**Valerylglycine**

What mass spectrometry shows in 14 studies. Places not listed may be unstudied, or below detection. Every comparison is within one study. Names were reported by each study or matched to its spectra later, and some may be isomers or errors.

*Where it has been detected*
* blood serum (Mus musculus) [5 studies]
* feces (Homo sapiens) [2 studies]
* blood plasma (Mus musculus) [2 studies]
* colon contents (Mus musculus) [2 studies]
* cecal contents (Mus musculus) [2 studies]
* liver (Homo sapiens) [1 study]
* blood serum (Homo sapiens) [1 study]
* blood plasma (Mus musculus with Plasmodium chabaudi) [1 study]
* stomach contents (Mus musculus) [1 study]
* proximal small intestine contents (Mus musculus) [1 study]
* mid small intestine contents (Mus musculus) [1 study]
* distal small intestine contents (Mus musculus) [1 study]
* feces (microbial community with Homo sapiens) [1 study]